Mus musculus Protein S100-A10 (S100a10) (entries 1 to 220 of 440)

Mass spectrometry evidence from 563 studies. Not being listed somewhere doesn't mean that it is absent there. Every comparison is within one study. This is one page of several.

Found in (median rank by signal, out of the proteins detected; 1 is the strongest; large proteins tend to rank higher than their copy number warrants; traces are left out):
  liver-recruited macrophages; rank 6 of 4600 (1 study)
  small cell lung cancer cells; rank 24 of 5700 (1 study)
  pancreatic cancer cells; rank 47 of 7100 (1 study)
  gonadal white adipocytes; rank 58 of 7600 (1 study)
  Hepa 1-6 cells; rank 53 of 6100 (2 studies, 36 to 70)
  gonadal adipose tissue; rank 57 of 6400 (1 study)
  Renca cells; rank 22 of 920 (1 study)
  small intestine; rank 64 of 6000 (2 studies, 31 to 97)
  3T3-L1 adipocytes; rank 53 of 3000 (1 study)
  pericytes; rank 77 of 5000 (1 study)
  epididymal white adipose tissue; rank 76 of 4800 (5 studies, 25 to 640)
  Pfa1 cells; rank 70 of 4100 (1 study)
  C2C12 myotubes; rank 70 of 3800 (3 studies, 55 to 220)
  subcutaneous white adipose tissue; rank 100 of 6100 (3 studies, 62 to 420)
  kidney glomerulus; rank 120 of 8800 (1 study)
  Hoxb8-derived macrophages; rank 100 of 5100 (2 studies, 14 to 190)
  renal proximal tubule cells; rank 70 of 2000 (1 study)
  glomeruli; rank 170 of 9700 (1 study)
  C2C12 myoblasts; rank 74 of 1700 (1 study)
  large intestine; rank 160 of 7300 (1 study)
  γδT17 cells; rank 150 of 6100 (1 study)
  lung adenocarcinoma cells; rank 160 of 5500 (1 study)
  cornea; rank 72 of 880 (1 study)
  cornea (Mus musculus with Homo sapiens); rank 72 of 830 (1 study)
  NCU10K cells; rank 150 of 3600 (1 study)
  peripheral nerve; rank 160 of 2900 (1 study)
  cecal submucosal edema; rank 130 of 2100 (1 study)
  kidney medullary cells; rank 190 of 4200 (1 study)
  visceral adipose tissue; rank 240 of 6300 (2 studies, 200 to 280)
  osteoclasts; rank 180 of 3400 (1 study)
  primary myoblasts; rank 210 of 5000 (2 studies, 170 to 260)
  muscle stem cells; rank 240 of 5900 (2 studies, 81 to 400)
  calvarial osteoblasts; rank 220 of 4800 (1 study)
  trachea; rank 120 of 1300 (1 study)
  NIH-3T3 cells; rank 220 of 4300 (9 studies, middle half 160 to 310)
  sciatic nerve; rank 250 of 5500 (6 studies, 51 to 610)
  bone marrow-derived dendritic cells (Mus musculus with Murine coronavirus); rank 170 of 2600 (1 study)
  bone marrow monocytes; rank 220 of 4100 (1 study)
  pancreatic cancer organoids; rank 250 of 5100 (1 study)
  macrophages; rank 260 of 5500 (2 studies, 250 to 270)
  aorta; rank 160 of 1900 (5 studies, 98 to 320)
  bone marrow-derived macrophages (Mus musculus with Mycobacterium avium); rank 170 of 2100 (1 study)
  subcutaneous adipose tissue; rank 300 of 6200 (2 studies, 260 to 330)
  bone marrow-derived dendritic cells; rank 210 of 2900 (2 studies, 120 to 290)
  alveolar macrophages; rank 250 of 4000 (1 study)
  adipose tissue; rank 330 of 6500 (1 study)
  hepatoma cells; rank 400 of 8600 (1 study)
  seminal vesicle; rank 100 of 560 (1 study)
  intestine; rank 380 of 7600 (3 studies, 370 to 980)
  skin fibroblasts; rank 330 of 5400 (1 study)
  C2C12 cells; rank 380 of 6100 (2 studies, 250 to 510)
  LM3 cells; rank 380 of 5800 (1 study)
  right atrium; rank 380 of 5500 (1 study)
  embryonic fibroblasts; rank 360 of 5000 (25 studies, middle half 220 to 970)
  GT1-7 cells; rank 320 of 3700 (1 study)
  bEnd.3 cells; rank 380 of 5300 (2 studies, 270 to 500)
  intestinal epithelial cells; rank 460 of 7300 (1 study)
  bone marrow inflammatory monocytes; rank 440 of 6700 (1 study)
  peritoneal macrophages; rank 440 of 6800 (1 study)
  iKras PDAC cells; rank 380 of 5100 (1 study)
  BV-2 cells; rank 430 of 6000 (5 studies, 250 to 660)
  E0771 cells; rank 440 of 6000 (1 study)
  natural killer cells; rank 400 of 4600 (2 studies, 98 to 700)
  AML12 cells; rank 380 of 4100 (3 studies, 310 to 410)
  lung; rank 440 of 5400 (20 studies, middle half 250 to 800)
  prostate; rank 340 of 3100 (2 studies, 300 to 390)
  RIL-175 cells; rank 280 of 1900 (1 study)
  left atrium; rank 470 of 5500 (1 study)
  cardiac endothelial cells; rank 300 of 2100 (1 study)
  immortalized bone marrow-derived macrophages; rank 410 of 3900 (4 studies, 230 to 1100)
  cecum; rank 430 of 4200 (1 study)
  bone marrow-derived macrophages; rank 400 of 3600 (13 studies, middle half 190 to 630)
  ovary; rank 560 of 6900 (2 studies, 130 to 990)
  Pfa1 embryonic fibroblasts; rank 300 of 1900 (1 study)
  mIMCD-3 cells; rank 490 of 5100 (2 studies, 430 to 540)
  tear fluid; rank 250 of 1300 (2 studies, 230 to 280)
  CT26 cells; rank 320 of 2100 (1 study)
  peritoneal exudate cells; rank 500 of 4700 (1 study)
  CLU177 cells; rank 480 of 4100 (1 study)
  dorsal root ganglion; rank 670 of 7900 (3 studies, 320 to 1800)
  hematopoietic progenitor cells; rank 620 of 6600 (1 study)
  colon epithelial cells; rank 530 of 4700 (5 studies, 230 to 1800)
  lung fibroblasts; rank 650 of 7100 (1 study)
  circle of Willis; rank 490 of 4000 (1 study)
  Y1 cells; rank 450 of 3400 (1 study)
  ileum (Mus musculus with Schistosoma mansoni); rank 260 of 1100 (1 study)
  granulosa cells; rank 450 of 3200 (1 study)
  soleus muscle; rank 520 of 4200 (7 studies, 140 to 2400)
  spermatogonia; rank 690 of 7300 (1 study)
  colon; rank 480 of 3300 (12 studies, middle half 400 to 860)
  cochlea; rank 300 of 1300 (1 study)
  middle cerebral artery; rank 280 of 1100 (1 study)
  MC3T3 cells; rank 180 of 480 (1 study)
  rectus femoris muscle; rank 460 of 2700 (1 study)
  skin; rank 460 of 2600 (4 studies, 260 to 510)
  RAW264.7 cells; rank 570 of 3800 (6 studies, 440 to 1700)
  heart endothelial cells; rank 280 of 820 (1 study)
  KPK cells; rank 590 of 3700 (1 study)
  back skin; rank 600 of 3600 (1 study)
  spinal cord macrophages; rank 920 of 8400 (1 study)
  monocytic MDSCs; rank 440 of 1900 (1 study)
  fibroblasts; rank 810 of 6400 (2 studies, 310 to 1300)
  skeletal muscle endothelial cells; rank 290 of 810 (1 study)
  jejunum; rank 770 of 5400 (3 studies, 350 to 1000)
  intestinal organoids; rank 720 of 4600 (3 studies, 480 to 770)
  quadriceps muscle; rank 690 of 4200 (2 studies, 660 to 710)
  tendon; rank 580 of 3000 (2 studies, 170 to 990)
  gastrocnemius muscle; rank 620 of 3400 (5 studies, 480 to 1400)
  stomach; rank 950 of 7700 (3 studies, 380 to 990)
  small intestine epithelium; rank 720 of 4200 (2 studies, 180 to 1300)
  lymph node fibroblastic reticular cells; rank 580 of 2800 (1 study)
  MH22a cells; rank 890 of 6300 (1 study)
  pancreatic epithelial cells; rank 830 of 5400 (1 study)
  paw skin; rank 940 of 6900 (2 studies, 600 to 1300)
  colon enterocytes; rank 440 of 1500 (1 study)
  KP-1 cells; rank 700 of 3600 (1 study)
  heart infarct border zone; rank 640 of 2900 (1 study)
  superior mesenteric artery; rank 580 of 2400 (1 study)
  round spermatids; rank 860 of 5200 (1 study)
  right ventricle; rank 830 of 4800 (4 studies, 700 to 1500)
  MPC3 cells; rank 600 of 2500 (1 study)
  intestinal dendritic cells; rank 290 of 580 (1 study)
  reprogrammed hepatocytes; rank 750 of 3800 (1 study)
  pulmonary artery smooth muscle cells; rank 570 of 2200 (1 study)
  ileum; rank 480 of 1600 (3 studies, 210 to 900)
  colon absorptive progenitor cells; rank 500 of 1600 (1 study)
  Neuro-2a cells; rank 1000 of 6900 (3 studies, 600 to 4500)
  MEF cells; rank 880 of 5100 (1 study)
  muscle satellite cells; rank 640 of 2700 (1 study)
  astrocytes; rank 1000 of 6800 (2 studies, 540 to 1500)
  thymus; rank 1100 of 7800 (3 studies, 380 to 1200)
  cardiac outflow tract; rank 1000 of 6200 (1 study)
  glomerulus; rank 820 of 4200 (5 studies, 100 to 1200)
  diaphragm; rank 1000 of 6100 (1 study)
  colon epithelium (Mus musculus with Citrobacter rodentium); rank 1000 of 6300 (1 study)
  EpH4 cells; rank 550 of 1800 (1 study)
  aortic arch; rank 570 of 1900 (2 studies, 230 to 910)
  preosteoclasts; rank 960 of 5600 (1 study)
  pancreatic ductal adenocarcinoma xenograft (Homo sapiens with Mus musculus); rank 690 of 2800 (1 study)
  blood myeloid cells; rank 1000 of 6000 (1 study)
  colonic mucus; rank 510 of 1500 (1 study)
  flexor digitorum brevis muscle; rank 550 of 1700 (1 study)
  distal colon; rank 1100 of 6000 (1 study)
  left ventricle; rank 940 of 4700 (6 studies, 670 to 1400)
  skeletal muscle; rank 800 of 3500 (14 studies, middle half 550 to 1100)
  spinal cord stem cell cultures; rank 1200 of 7700 (1 study)
  activated splenocytes; rank 990 of 5000 (1 study)
  small mesenteric artery; rank 460 of 1100 (1 study)
  brown adipose tissue; rank 880 of 3800 (12 studies, middle half 620 to 1400)
  cytotoxic T cells; rank 1200 of 6600 (5 studies, 540 to 2400)
  heart; rank 860 of 3600 (30 studies, middle half 710 to 1300)
  CD8+ T cells; rank 1100 of 6100 (12 studies, middle half 360 to 2100)
  kidney (Mus musculus with Mouse kidney parvovirus); rank 660 of 2100 (1 study)
  lung tumor-derived cells; rank 630 of 1800 (1 study)
  bone marrow; rank 1200 of 6200 (3 studies, 990 to 1500)
  femur; rank 910 of 3700 (2 studies, 100 to 1700)
  T cells; rank 1200 of 6100 (3 studies, 610 to 2000)
  Th17 cells; rank 1000 of 4600 (2 studies, 710 to 1300)
  forepaw; rank 910 of 3500 (1 study)
  mammary tumor cells; rank 830 of 2800 (2 studies, 150 to 1500)
  spleen; rank 1300 of 6600 (11 studies, middle half 990 to 1700)
  mammary xenograft tumor (Homo sapiens with Mus musculus); rank 1500 of 8100 (1 study)
  neuroblastoma tumor; rank 1500 of 8200 (2 studies, 1100 to 1900)
  colon (Mus musculus with Citrobacter rodentium); rank 1100 of 4700 (1 study)
  forearm bone; rank 1300 of 6400 (1 study)
  tibialis anterior muscle; rank 740 of 1900 (2 studies, 560 to 930)
  aortic root; rank 840 of 2400 (1 study)
  abscess interface (Mus musculus with Staphylococcus aureus); rank 810 of 2200 (1 study)
  glomerular endothelial cells; rank 1100 of 4000 (1 study)
  testis; rank 1400 of 5900 (7 studies, 260 to 4400)
  proximal colon; rank 1400 of 5900 (1 study)
  colon crypt stem cells; rank 730 of 1600 (1 study)
  synovial fluid cells; rank 1000 of 3100 (1 study)
  brain endothelial cells; rank 1100 of 3700 (4 studies, 210 to 1800)
  sublingual gland; rank 1200 of 3900 (1 study)
  calvaria; rank 1300 of 4600 (1 study)
  podocytes; rank 1400 of 5500 (2 studies, 1100 to 1700)
  activated T cells; rank 900 of 2300 (1 study)
  muscle-tendon junction; rank 1200 of 3400 (1 study)
  RAW264.7 cells (Mus musculus with Streptococcus suis); rank 1100 of 2800 (1 study)
  B16-F10 cells; rank 1700 of 7400 (1 study)
  muscle; rank 1200 of 3500 (2 studies, 970 to 1400)
  blood basophils; rank 1300 of 3700 (1 study)
  lung neutrophils; rank 1300 of 3800 (1 study)
  kidney; rank 1500 of 5200 (22 studies, middle half 1000 to 2000)
  gonadal white adipose tissue; rank 690 of 1000 (1 study)
  neural progenitor cells; rank 1100 of 2400 (1 study)
  hypothalamus; rank 1800 of 7100 (3 studies, 1600 to 3000)
  sperm; rank 1400 of 4200 (3 studies, 350 to 2500)
  triceps brachii muscle; rank 990 of 2000 (1 study)
  spleen T cells; rank 1300 of 3300 (1 study)
  submandibular gland; rank 1400 of 3900 (1 study)
  LLC cells; rank 1700 of 5500 (1 study)
  cardiomyocytes; rank 1800 of 5800 (2 studies, 730 to 2800)
  pancreas; rank 2000 of 7400 (2 studies, 1200 to 2800)
  lens fiber cells; rank 1100 of 2300 (1 study)
  pelvis; rank 1800 of 6100 (1 study)
  kidney abscess (Mus musculus with Staphylococcus aureus); rank 1100 of 2100 (1 study)
  lung tumor; rank 1700 of 5000 (2 studies, 900 to 2500)
  Ba/F3 cells; rank 1800 of 5300 (2 studies, 1400 to 2100)
  pancreatic islets; rank 1800 of 5500 (3 studies, 1700 to 3900)
  intestinal crypts; rank 1500 of 3800 (2 studies, 680 to 2400)
  kidney cortex; rank 1000 of 1800 (1 study)
  cortical astrocytes; rank 2000 of 6500 (1 study)
  cortico-hippocampal neurons; rank 1600 of 3800 (1 study)
  heart left ventricle; rank 1700 of 4600 (4 studies, 740 to 3500)
  naive CD4+ T cells; rank 1400 of 3100 (1 study)
  cecal contents (microbial community with Mus musculus); rank 1100 of 1800 (1 study)
  thoracic aorta; rank 1700 of 4400 (2 studies, 480 to 2900)
  primary hepatocytes; rank 1800 of 4900 (2 studies, 1800 to 1900)
  kidney tubules; rank 2100 of 6100 (2 studies, 1800 to 2300)
  cortical thymic epithelial cells; rank 1400 of 2900 (1 study)
  cerebellum; rank 2000 of 6000 (2 studies, 1300 to 2800)
  cerebrospinal fluid; rank 1400 of 2800 (1 study)
  saliva; rank 1400 of 2700 (1 study)
  immortalized macrophages; rank 1600 of 3400 (2 studies, 590 to 2600)
  Paneth cells; rank 1800 of 4600 (1 study)
  splenic red pulp macrophages; rank 2200 of 6400 (1 study)
  tenocytes; rank 2300 of 6200 (1 study)
  IMG microglial cells; rank 2600 of 7700 (2 studies, 1900 to 3200)